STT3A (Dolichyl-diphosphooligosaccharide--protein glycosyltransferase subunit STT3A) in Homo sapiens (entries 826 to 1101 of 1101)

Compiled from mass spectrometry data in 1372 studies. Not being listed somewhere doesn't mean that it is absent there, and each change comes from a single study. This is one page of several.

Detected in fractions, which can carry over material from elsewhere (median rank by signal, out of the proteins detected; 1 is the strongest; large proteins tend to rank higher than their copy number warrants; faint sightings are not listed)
- L363 cells, cell surface  no. 140 of 3000 (1 study)
- SH-SY5Y cells, cell surface  no. 120 of 2300 (1 study)
- SK-N-BE(2)-C cells, plasma membrane  no. 180 of 4900 (1 study)
- MM.1S cells, cell surface  no. 160 of 2900 (1 study)
- fibroblasts, mitochondria-enriched membranes  no. 160 of 3100 (1 study)
- SK-BR-3 cells, membranes  no. 150 of 2500 (1 study)
- RT4 cells, amyloid fraction  no. 120 of 1300 (1 study)
- Ewing sarcoma xenograft tumors, plasma membrane (Homo sapiens with Mus musculus)  no. 140 of 1800 (1 study)
- ARH-77 cells, cell surface  no. 170 of 2500 (1 study)
- HEK293T cells, microsomes  no. 290 of 6400 (1 study)
- rhabdomyosarcoma cells, membranes  no. 260 of 4500 (1 study)
- NCI-H358 tumoroids, extracellular matrix extract  no. 220 of 2500 (1 study)
- NLF cells, plasma membrane  no. 300 of 4300 (1 study)
- PNT2 cells, membranes  no. 260 of 3000 (1 study)
- B-ALL cell lines, cell surface  no. 130 of 750 (1 study)
- BV-173 cells, cell surface  no. 240 of 2500 (1 study)
- IMR-90 cells, insoluble fraction  no. 420 of 7300 (1 study)
- liver, low-speed pellet  no. 290 of 3600 (1 study)
- EBV B lymphoblastoid cells, cell surface  no. 260 of 2700 (1 study)
- HEK293F cells, microsomes  no. 300 of 3500 (1 study)
- induced pluripotent stem cells, mitochondria-enriched membranes  no. 300 of 3300 (1 study)
- HEK293 cells, exported nanoparticle-condensate complexes  no. 270 of 2500 (1 study)
- lung, extracellular vesicles  no. 230 of 1800 (1 study)
- adipocytes, mitochondria  no. 240 of 2000 (1 study)
- SUP-B15 cells, cell surface  no. 260 of 2300 (1 study)
- T47D cells, mitochondria  no. 250 of 2100 (1 study)
- MRC-5 cells, membranes  no. 290 of 2800 (1 study)
- iPSC-derived cardiac fibroblast matrix, decellularized extracellular matrix  no. 440 of 5700 (1 study)
- trophectoderm stem cells, nanovesicles  no. 270 of 2100 (1 study)
- THP-1 macrophages, lipid droplets  no. 240 of 1600 (1 study)
- RS4;11 cells, cell surface  no. 310 of 2600 (1 study)
- HEK293T cells, mitochondria  no. 320 of 2800 (2 studies, 230 to 410)
- kidney tubulointerstitium, cellular fraction  no. 280 of 2000 (1 study)
- SH-SY5Y cells, plasma membrane  no. 420 of 4600 (1 study)
- foreskin fibroblasts, cytoplasm  no. 480 of 5900 (1 study)
- K562 cells, mitochondria insoluble fraction  no. 330 of 2700 (1 study)
- appendix, lysosome-enriched fraction  no. 300 of 2100 (1 study)
- NB-EBC1 cells, plasma membrane  no. 450 of 5000 (1 study)
- engineered vascular tissue, ECM-enriched extract (guanidine)  no. 570 of 7800 (1 study)
- glomerulus, cellular fraction  no. 310 of 2300 (1 study)
- umbilical vein endothelial cells, mitochondria  no. 350 of 2900 (1 study)
- DOK cells, migrasomes  no. 310 of 2300 (1 study)
- neuroblastoma xenograft, plasma membrane  no. 430 of 4300 (1 study)
- U2OS cells, mitochondria-enriched membranes  no. 410 of 3900 (1 study)
- HCT116 cells, membranes  no. 370 of 3100 (2 studies, 250 to 490)
- P493-6 cells, membranes  no. 350 of 2700 (1 study)
- CD138+ myeloma plasma cells, cell surface  no. 150 of 510 (1 study)
- brain microvessels, microvessels  no. 280 of 1600 (1 study)
- dermal fibroblasts, extracellular matrix  no. 260 of 1400 (1 study)
- fibroblasts, mitochondria  no. 330 of 2300 (1 study)
- BEL-1 cells, cell surface  no. 330 of 2300 (1 study)
- HCT116 cells, mitochondria  no. 360 of 2700 (1 study)
- SH-SY5Y cells, extracellular neuromelanin-like granules  no. 310 of 1900 (1 study)
- A549 cells, early endosomes (Homo sapiens with Influenza A virus)  no. 620 of 7400 (1 study)
- SEM cells, cell surface  no. 360 of 2400 (1 study)
- TOM-1 cells, cell surface  no. 350 of 2300 (1 study)
- NCI-H358 cells in decellularized lung scaffold, extracellular matrix extract (Homo sapiens with Rattus norvegicus)  no. 400 of 3000 (1 study)
- HEK293 cells, mitochondria  no. 440 of 3400 (5 studies, 240 to 770)
- T128 cells, cell surface  no. 400 of 2800 (1 study)
- REH cells, cell surface  no. 360 of 2300 (1 study)
- ARPE-19 cells, late endosomes  no. 370 of 2400 (1 study)
- kidney organoids, cellular fraction  no. 490 of 4100 (1 study)
- K562 cells, mitochondria  no. 430 of 3100 (1 study)
- retinal pigment epithelium, mitochondria-enriched fraction  no. 500 of 4100 (1 study)
- PC-3 cells, membranes  no. 530 of 4600 (1 study)
- engineered vascular tissue, soluble extract  no. 720 of 8100 (1 study)
- HepG2 cells, mitochondria  no. 330 of 1700 (1 study)
- Huh7 cells, cytoplasm  no. 610 of 5700 (1 study)
- LAPC-4 cells, extracellular vesicles  no. 610 of 5600 (1 study)
- Kelly cells, plasma membrane  no. 480 of 3400 (1 study)
- MCF7 cells, membrane and organelle fraction  no. 350 of 1800 (1 study)
- fetal cortex cerebroids, insoluble extracellular matrix fraction  no. 410 of 2500 (1 study)
- fibroblasts, organelles  no. 670 of 6700 (1 study)
- KOPN-8 cells, cell surface  no. 380 of 2100 (1 study)
- U2OS cells, mitochondria  no. 380 of 2100 (1 study)
- KBM-7 cells, chromatin  no. 480 of 3200 (1 study)
- MIA PaCa-2 cells, cell surface  no. 310 of 1300 (1 study)
- skin, amyloid fibril extract  no. 370 of 1900 (1 study)
- IMR-5 cells, plasma membrane  no. 580 of 4500 (1 study)
- IMR-90 cells, lysosomes  no. 320 of 1300 (1 study)
- K562 cells, lysosomes  no. 530 of 3700 (1 study)
- HF-TERT fibroblasts, cell surface (Homo sapiens with human cytomegalovirus)  no. 360 of 1700 (1 study)
- MOLM-13 cells, mitochondria  no. 400 of 2100 (1 study)
- RPE-1 cells, cell-derived extracellular matrix  no. 310 of 1200 (1 study)
- fibroblasts, organelles (Homo sapiens with Murine respirovirus)  no. 740 of 6700 (1 study)
- NGP cells, plasma membrane  no. 670 of 5500 (1 study)
- K562 cells, mitochondria soluble fraction  no. 430 of 2200 (1 study)
- HEK293T cells, FUS droplets  no. 460 of 2400 (1 study)
- HCT116 cells, nucleus  no. 610 of 4100 (2 studies, 410 to 800)
- HUVEC, extracellular matrix deposit  no. 390 of 1700 (1 study)
- IMR-90 cells, soluble fraction  no. 810 of 7100 (1 study)
- HAP1 cells, mitochondria  no. 510 of 2700 (1 study)
- MCF-12F cells, mitochondria  no. 460 of 2100 (1 study)
- pancreatic stellate cells, cell surface  no. 430 of 1800 (1 study)
- SK-N-AS cells, plasma membrane  no. 680 of 4400 (1 study)
- U2OS cells, mitochondrial membranes  no. 620 of 3600 (1 study)
- BEAS-2B cells, cytoplasm  no. 640 of 3800 (1 study)
- K562 cells, NP-40-soluble fraction  no. 760 of 5400 (1 study)
- cerebral cortex, microvessels  no. 820 of 6100 (1 study)
- PANC-1 cells, cell surface  no. 400 of 1400 (1 study)
- virions (Human betaherpesvirus 5 with Homo sapiens)  no. 510 of 2300 (2 studies, 200 to 830)
- A549 cells, late endosomes (Homo sapiens with Influenza A virus)  no. 920 of 7200 (1 study)
- ARPE-19 cells, early endosomes  no. 550 of 2600 (1 study)
- 16HBE14o- cells, microvesicles  no. 700 of 3800 (1 study)
- fibroblasts, nucleus (Homo sapiens with Murine respirovirus)  no. 950 of 6600 (1 study)
- vascular smooth muscle cells, extracellular vesicles  no. 730 of 3900 (1 study)
- virions (Zaire ebolavirus with Homo sapiens)  no. 680 of 3300 (1 study)
- MDA-MB-231 cells, mitochondria  no. 540 of 2100 (1 study)
- KG-1a cells, SMA-resistant membranes  no. 620 of 2700 (1 study)
- fibroblasts, nucleus  no. 970 of 6600 (1 study)
- RPE1 cells, chromatin  no. 830 of 4600 (1 study)
- brain microvascular endothelial cells, extracellular vesicles  no. 670 of 2900 (1 study)
- HIPEC cells, extracellular vesicles (Homo sapiens with Human betaherpesvirus 5)  no. 610 of 2300 (1 study)
- NBL-S cells, plasma membrane  no. 890 of 4800 (1 study)
- N/TERT keratinocytes, cell surface  no. 690 of 2800 (1 study)
- HEK293 cells, nucleoplasm  no. 830 of 4000 (1 study)
- HEK293 cells, soluble fraction  no. 870 of 4300 (1 study)
- liver, RIPA-soluble fraction  no. 630 of 2200 (1 study)
- K562 cells, lysosomal insoluble fraction  no. 820 of 3600 (1 study)
- lung, soluble fraction  no. 680 of 2300 (1 study)
- U2OS cells, nucleus  no. 820 of 3100 (1 study)
- retina, RIPA buffer extract  no. 1000 of 4600 (1 study)
- HEK293T cells, lysosomes  no. 810 of 2700 (1 study)
- bronchial epithelial cells, mucus  no. 990 of 4000 (1 study)
- HEK293 cells, chromatin  no. 1100 of 4500 (1 study)
- NCCIT cells, membranes  no. 950 of 3400 (1 study)
- cerebral cortex, synaptoneurosomes  no. 1200 of 5400 (1 study)
- kidney organoids, extracellular matrix  no. 1000 of 3500 (1 study)
- foreskin fibroblasts, nucleus  no. 1200 of 4500 (1 study)
- naive pluripotent stem cells, chromatin  no. 1300 of 5600 (1 study)
- PC-3 cells, extracellular vesicles  no. 1100 of 3600 (1 study)
- Huh7 cells, nucleus  no. 1200 of 4200 (1 study)

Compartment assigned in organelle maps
- endoplasmic reticulum  U2OS cells, MRC-5 cells, fibroblasts, HFFF2 cells, liver, HEK293 cells, SGBS adipocytes, THP-1 cells, iNeurons, CFBE41o- cells, A549 cells

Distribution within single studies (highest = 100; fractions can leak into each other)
- thyroid cancer cells 100, central nervous system cancer cell lines 88, liver cancer cell lines 80, soft tissue cancer cell lines 72, down to autonomic ganglia cancer cell lines 34
- HBMEC/ciB cells crude membranes 100, hCMEC/D3 cells crude membranes 71, HBMEC/ciB cells plasma membrane 63, hCMEC/D3 cells plasma membrane 44
- BT-549 cells 100, HCC1569 cells 82, HCC1937 cells 74, SK-BR-3 cells 69, down to LCC2 cells 47
- hepatocytes 100, hepatic stellate cells 50, Kupffer cells 41, liver sinusoidal endothelial cells 30
- foreskin fibroblasts 100, induced pluripotent stem cells 55, embryoid bodies 44
- RKO cells 100, induced pluripotent stem cells 86, HT-29 cells 52
- HL-60 cells 100, ME-1 cells 80, THP-1 cells 65, Mono-Mac-6 cells 63, down to RS4;11 cells 15
- RPMI-7951 cells 100, SK-MEL-3 cells 90, SH-4 cells 56, SK-MEL-1 cells 46, down to A375 cells 39
- ALL-PO cells 100, Kasumi-10 cells 89, NALL-1 cells 83, NALM-6 cells 80, down to COG-LL-402h cells 51
- SU.86.86 cells 100, TT cells 73, KYSE-270 cells 49, COR-L24 cells 45
- Caco-2 cells membranes 100, SK-BR-3 cells membranes 49, PNT2 cells membranes 37
- fractions of trophectoderm stem cells: nanovesicles 100, whole 33, extracellular vesicles 10
- PLC/PRF/5 cells 100, HepG2 cells 95, Hep3B cells 72, Huh7 cells 70, down to PH5CH hepatocytes 33
- NCI-H1975 cells 100, MCF7 cells 98, LPS141 cells 83, BLM cells 82, down to K562 cells 44
- PANC-1 cells 100, AsPC-1 cells 94, SW1990 cells 67, HPAC cells 62, down to MIA PaCa-2 cells 47
- PLC/PRF/5 cells 100, HepG2 cells 95, Hep3B cells 73, Huh7 cells 71, down to PH5CM-LTb1 cells 31
- KURAMOCHI cells 100, JHOC-5 cells 97, SK-OV-3 cells 76, IGROV1 cells 74, down to OVSAHO cells 35
- T47D cells mitochondria 100, MDA-MB-231 cells mitochondria 35, MCF-12F cells mitochondria 34
- MCF10A cells 100, BT-549 cells 92, MDA-MB-231 cells 44
- fractions of HEK293T cells: REEP5-positive ER membrane vesicles 100, microsomes 11, whole 5
- fractions of HEK293T cells: SEC61b-positive ER membrane vesicles 100, microsomes 15, whole 8
- fractions of MDA-MB-231 cells: motile vesicles 100, large extracellular vesicles 94, blebbisomes 46, small extracellular vesicles 2

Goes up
- human 22Rv1 prostate cancer cells | PeS-9 (4 µM, 4 h) vs DMSO vehicle | quantified only in PeS-9 4 h (n=3)
- human A673 Ewing sarcoma cells | 3D culture vs 2D adherent culture, control shGFP cells | 1.4× (n=3)
- ascending colon biopsies from pediatric patients | ulcerative colitis affected area vs control | 1.8× (n=30)
- human ASC/TERT1 adipose-derived mesenchymal stem cells carrying an empty vector | osteogenic induction for 14 days vs growth medium (day 0), mock control cells | 3× (n=3)
- sorted CD14++CD16- classical blood monocytes of adults | ARDS vs healthy control | 2.5× (n=4)
- purified blood neutrophil granulocytes from humans | leukocyte adhesion deficiency vs healthy | 1.9× (n=3)
- concentrated conditioned medium of human bone marrow-derived multipotent stromal cells cultured in serum-free medium | CHIR99021 vs untreated | 2× (n=4)
- human bone marrow-derived mesenchymal stromal cells expanded in culture | adipogenic differentiation (14 days) vs undifferentiated | 1.6× (n=5)
- surgically resected breast tissue from patients with triple-negative breast cancer | triple-negative breast tumor vs matched adjacent non-tumor tissue | 1.5× (n=9)
- brain microvessels isolated from post-mortem human cortex | development group (neonates and infants) vs children and adults | 1.6× (n=10)
- esophageal biopsies from humans | Barrett's esophagus vs normal esophagus | 3.2× (n=5)
- human HCT116 colorectal cancer cells | CSC-enriched spheroids in serum-free 3D culture vs adherent parental cells in serum-containing medium | 2.3× (n=3)
- human HEK293 wild-type cells | hypoxia (1% O2, 1 week) vs normoxia (21% O2) | 1.5× (n=3)
- human HEK293T cells | MG132 vs DMSO in complete medium | 2.9× (n=4)
- human HEK293T cells | MG132 vs DMSO in cysteine-free medium | 5.1× (n=4)
- human induced pluripotent stem cells undergoing hepatogenic differentiation | day 12 of HC3X differentiation vs day 0 undifferentiated | 1.7× (n=4)
- human HFFF-TERT fibroblasts, cell-surface glycoprotein enrichment | vaccinia virus infection (18 h) vs mock | 1.5× (n=2)
- human HMC3 microglial cells | Torin2 (24 h) vs DMSO | 1.6× (n=3)
- human HT-1080 fibrosarcoma cells | RSL3 vs vehicle (DMSO) | 1.3× (n=3)
- human HT-1080 cells | PSTK knockout vs wild type | 1.6× (n=5)
- human HT-1080 cells | PSTK knockout vs wild type, both treated with BSO | 1.8× (n=5)
- induced hepatocytes differentiated from human iPSCs in culture vs human induced pluripotent stem cells | induced hepatocytes vs iPSCs, both control | 1.7× (n=5)
- day-12 induced neurons derived from human H9 embryonic stem cells | Torin vs untreated, in quintuple ER-phagy receptor knockout | 1.4× (n=3)
- infrarenal abdominal aorta tissue from human adults | aneurysm tissue without thrombus vs control aorta | 1.8× (n=5)
- small extracellular vesicles from the supernatant of human iPSC-derived astrocytes | JC polyomavirus infection (day 21) vs mock infection | quantified only in JCPyV D21 (n=4)
- human iPSC-derived cardiomyocytes | day 60 vs day 5 of maturation, cTnC D65A mutant | 3.3× (n=3)
- human Ff-I01 iPSCs differentiated into hepatocyte-like cells in 2D culture | day 4 of differentiation vs day 0 iPSCs | 2.4× (n=2)
- human Ff-I01 iPSCs differentiated into hepatocyte-like cells in 2D culture | day 7 of differentiation vs day 0 iPSCs | 2× (n=3)
- human Ff-I01 iPSCs differentiated into hepatocyte-like cells in 2D culture | day 9 of differentiation vs day 0 iPSCs | 2.2× (n=3)
- human Ff-I01 iPSCs differentiated into hepatocyte-like cells in 2D culture | day 11 of differentiation vs day 0 iPSCs | 4× (n=3); this study has 3 more such comparisons
- immortalized human KM155C25 skeletal muscle satellite cells | differentiation day 3 (72 h) vs proliferating myoblasts (day -1) | 1.4× (n=3)
- immortalized human KM155C25 skeletal muscle satellite cells | differentiation day 4 (96 h) vs proliferating myoblasts (day -1) | 1.4× (n=3)
- human LNCaP cells | compound T (48 h) vs DMSO | 1.9× (n=3)
- airway cells laser-microdissected from human lung tissue sections | fibrotic honeycomb airways vs non-fibrotic control airways | 1.6× (n=6)
- human MCF10A cells | TGF-β1 (10 days) vs untreated | 1.5× (n=2)
- human pancreatic ductal adenocarcinoma cells | sotorasib plus JWJ-01-306 vs sotorasib alone (5 days) | 1.6× (n=3)
- pancreatic cells differentiated in vitro from human embryonic stem cell line HUES8 | day 59 duct-like organoids vs day 13 pancreatic progenitors | 1.4× (n=3)
- in vitro differentiated human SGBS adipocytes | 10 µM TBBPA vs DMSO (4 days) | 1.5× (n=4)
- in vitro differentiated human SGBS adipocytes | 10 µM TBBPA vs DMSO (8 days) | 2.6× (n=4)
- in vitro differentiated human SGBS adipocytes | 10 µM TCBPA vs DMSO (8 days) | 1.9× (n=4)
- human SH-SY5Y neuroblastoma cells | retinoic acid in 10% FBS for 6 days vs undifferentiated | 3.3× (n=3)
- human SH-SY5Y neuroblastoma cells | retinoic acid then retinoic acid plus TPA in 10% FBS for 6 days vs undifferentiated | 2.2× (n=3)
- human SH-SY5Y neuroblastoma cells | retinoic acid in 3% FBS for 6 days vs undifferentiated | 2.9× (n=3)
- full-thickness skin biopsies from leg wounds of healthy older adults | 2 days after wounding vs 1 day after wounding | 1.5× (n=14)
- full-thickness skin biopsies from leg wounds of healthy older adults | 7 days after wounding vs 1 day after wounding | 1.3× (n=14)
- formalin-fixed paraffin-embedded soft tissue sarcoma tumours from patients | leiomyosarcoma vs undifferentiated pleomorphic sarcoma | 2.2× (n=10)
- patient-derived SU-DIPGXIII diffuse midline glioma cells | FB23-2 (8 µM, 24 h) vs DMSO | 1.9× (n=3)
- human U937 promonocytic cells | DON vs untreated | 1.4× (n=3)
- human U937 promonocytic cells | DON plus prostratin vs untreated | 1.4× (n=3)

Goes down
- chromatin fraction of human BLaER1 cells | 24 h after induction vs uninduced, both DMSO vehicle | 1.7× (n=3)
- chronically stimulated human primary CD8+ T cells expanded in culture | TWS119 (7 µmol/L) vs DMSO | 1.7× (n=3)
- human cerebral organoids derived from stem cells | day 43 vs day 0 of differentiation | 1.4× (n=4)
- human cerebral organoids derived from stem cells | day 70 vs day 0 of differentiation | 1.5× (n=4)
- human cerebral organoids derived from stem cells | day 120 vs day 0 of differentiation | 1.5× (n=4)
- normal human dermal fibroblasts cultured in vitro | conversion into adipocyte-like cells vs non-converted fibroblasts | 1.7× (n=6)
- microdissected parenchymal regions of pancreas from pancreatic ductal adenocarcinoma patients | neoplastic parenchyma vs histologically healthy acinar parenchyma | 3× (n=9)
- human HCT116 colorectal carcinoma cells | auranofin vs untreated control | 1.9× (n=3)
- human HT-29 colorectal adenocarcinoma cells | 25 µM mitragynine (24 h) vs DMSO vehicle | 2.7× (n=5)
- human HT-29 colorectal adenocarcinoma cells | 50 µM mitragynine (24 h) vs DMSO vehicle | 1.8× (n=5)
- human iPSC-derived NGN2-induced glial-free excitatory neurons (igNeurons) differentiated from iPSCs | day 40 neurons vs undifferentiated iPSCs | 2.7× (n=3)
- human iPSC-derived cells carrying doxycycline-inducible NGN2, cultured feeder-free | day 7 of neuronal induction vs undifferentiated iPSCs | 1.5× (n=3)
- human induced pluripotent stem cells 201B7 vs human dermal fibroblasts HDF1388 in culture | iPSC 201B7 vs parental dermal fibroblasts | 1.8× (n=3)
- human KOLF2.1J iPSCs differentiated into neurons in culture | day 28 of neuronal differentiation vs undifferentiated iPSCs | 1.8× (n=5)
- human jejunal enteroids derived from adult stem cells | basal-out suspension culture vs Matrigel culture, both in differentiation medium for 6 days | 1.8× (n=4)
- human jejunal enteroids derived from adult stem cells | apical-out suspension culture vs Matrigel culture, both in differentiation medium for 6 days | 1.6× (n=4)
- single human MDA cells | fixed for 24 h (1) vs fresh | 1.5× (n=19)
- human MDA-MB-231 breast cancer cells vs human MCF-10A breast epithelial cells | MDA-MB-231 triple-negative breast cancer cells vs non-tumorigenic MCF-10A cells | 2.2× (n=9)
- WHO grade I meningioma tumour tissue from patients | formalin-fixed paraffin-embedded vs fresh frozen preservation | 1.7× (n=8)
- human MRC-5 lung fibroblast cells | baicalein vs control, both stimulated with TGF-β1 | 1.5× (n=3)
- formalin-fixed paraffin-embedded pancreas tissue from people | acinar cell carcinoma vs normal | 2.7× (n=9)
- formalin-fixed paraffin-embedded pancreas tissue from people | pancreatoblastoma vs normal | 4× (n=9)
- formalin-fixed paraffin-embedded pancreas tissue from people | pancreatic ductal adenocarcinoma vs normal | 4.7× (n=9)
- formalin-fixed paraffin-embedded pancreas tissue from people | pancreatoblastoma vs acinar cell carcinoma | 1.5× (n=10)
- sonicate fluid from arthroplasty components removed at revision surgery from people | periprosthetic joint infection vs non-infectious arthroplasty failure | 1.8× (n=24)
- human SUM159 breast cancer cells | MZ1-resistant vs parental | 1.7× (n=4)
- human U-2 OS osteosarcoma cells | 32 °C vs 37 °C in non-silencing control cells | 1.5× (n=4)
- human U-2 OS osteosarcoma cells | 32 °C vs 37 °C in CPSF6 knockdown cells | 1.8× (n=4)
- tissue-engineered human veins | reconditioning with whole blood vs decellularized | 1.9× (n=15)

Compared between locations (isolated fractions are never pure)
- Homo sapiens | primary adipocytes vs stromal vascular fraction | 1.8× lower (n=7)
- extracellular vesicles isolated by density gradient from postmortem brain tissue of individuals with Alzheimer's disease | density fraction 4 (endo-lysosomal-enriched EVs) vs fraction 1 (plasma membrane-enriched EVs) | 4.3× higher (n=8)
- extracellular vesicles isolated by density gradient from postmortem brain tissue of individuals with Alzheimer's disease | density fraction 7 (mitochondria-enriched EVs) vs fraction 4 (endo-lysosomal-enriched EVs) | 2× higher (n=8)
- extracellular vesicles isolated by density gradient from postmortem brain tissue of individuals with Alzheimer's disease | density fraction 8 vs fraction 1 | 10× higher (n=5)
- Homo sapiens CD4+ T cells | membrane/organelle fraction vs cytosol, resting cells | 6.2× higher (n=3)
- cortical brain tissue of healthy adult humans | isolated cerebral vessels vs bulk cortical tissue | 7.4× higher (n=4)
- Homo sapiens | embryonic stem cells vs foreskin fibroblasts | 1.8× lower (n=3)
- Homo sapiens | fibroblasts vs embryonic stem cells | 2.1× higher (n=3)
- laser-capture microdissected formalin-fixed lung tissue from humans | fibroblastic foci vs IPF alveoli | 3.1× higher (n=12)
- Homo sapiens | fibroblasts vs iPSCs | 1.8× higher (n=3)
- Homo sapiens | foreskin fibroblasts vs H9 embryonic stem cells | 1.4× higher (n=3)
- Homo sapiens | foreskin fibroblasts vs HS980 embryonic stem cells | 1.3× higher (n=3)
- Homo sapiens foreskin fibroblasts | nuclear vs cytoplasmic fraction, mock-infected | 2.4× lower (n=3)
- Homo sapiens HBMEC/ciB cells | plasma membrane vs crude membrane in HBMEC/ciB cells | 1.6× lower (n=3)
- Homo sapiens hCMEC/D3 cells | plasma membrane vs crude membrane in hCMEC/D3 cells | 1.7× lower (n=3)
- Homo sapiens | immortalized HCMEC/D3 cells vs primary HBMVEC | 1.6× lower (n=3)
- human HEK293T cells expressing cleavable epitope-tagged REEP5 | microsomes vs cell lysate | 2.2× higher (n=3)
- human HEK293T cells expressing cleavable epitope-tagged SEC61b | microsomes vs cell lysate | 1.8× higher (n=3)
- Homo sapiens | hepatic stellate cells vs hepatocytes | 1.8× lower (n=3)
- Homo sapiens | HepG2 cells vs PH5CH hepatocytes | 2.8× higher (n=3)
- Homo sapiens | HT-29 cells vs iPSCs | 1.5× lower (n=3)
- Homo sapiens | Huh-7 Lunet hepatoma cells vs HEK293 cells | 2.1× higher (n=4)
- Homo sapiens iPSC-derived cortical neurons | neurites vs somata, wild-type ZNF804A | 1.7× lower (n=5)
- extracellular vesicles from conditioned medium of human Jurkat cells | 100,000 g pellet vs 10,000 g pellet | 2.2× lower (n=3)
- Homo sapiens | KURAMOCHI vs OVSAHO cells | 2.6× higher (n=6)
- Homo sapiens | KURAMOCHI vs NIHOVCAR3 cells | 2× higher (n=6)
- Homo sapiens | liver sinusoidal endothelial cells vs hepatocytes | 3.1× lower (n=3)
- Homo sapiens | low-density vs normal-density neutrophils, both from G-CSF-treated donors | 2× higher (n=6)
- extracellular vesicles from human MDA-MB-231 breast cancer cells | MoVes vs small EVs | 57× higher (n=3)
- Homo sapiens | monocytes vs CD8+ T cells | 2.5× higher (n=4)
- Homo sapiens | hSYN1::dTomato+ neurons vs SOX2::EGFP+ progenitors at day 40 | 1.7× lower (n=3)
- Homo sapiens | hSYN1::dTomato+ neurons vs SOX2::EGFP+ progenitors at day 60 | 1.3× lower (n=3)
- Homo sapiens | islets vs exocrine tissue, non-pregnant | 2.7× lower (n=6)
- Homo sapiens | PC3 vs 22RV1 cells, both vehicle controls in full medium | 4.4× higher (n=2)
- Homo sapiens | SCC-25 cells vs HSC-6 cells | 1.6× higher (n=3)
- human SW480 colorectal cancer cells | small extracellular vesicles vs cell lysate | quantified only in SW480 lysate (n=3)
- human SW480 colorectal cancer cells | small membrane-bound remnants vs cell lysate | 1.8× lower (n=3)
- human SW620 colorectal cancer cells | large extracellular vesicles vs cell lysate | 5.1× lower (n=3)
- Homo sapiens trophectoderm stem cells | extruded nanovesicles vs whole cell lysate | 2.6× higher (n=5)
- Homo sapiens trophectoderm stem cells | extracellular vesicles vs whole cell lysate | 3× lower (n=6)
- Homo sapiens | visceral vs subcutaneous adipose tissue | 1.8× higher (n=32)
- Homo sapiens | whole adipose tissue vs stromal vascular fraction | 1.8× lower (n=7)

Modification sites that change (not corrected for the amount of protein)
- Y651 phosphorylation (P46977): human pancreatic tissue | pancreatic tumor vs non-tumor tissue | 7× lower (n=15)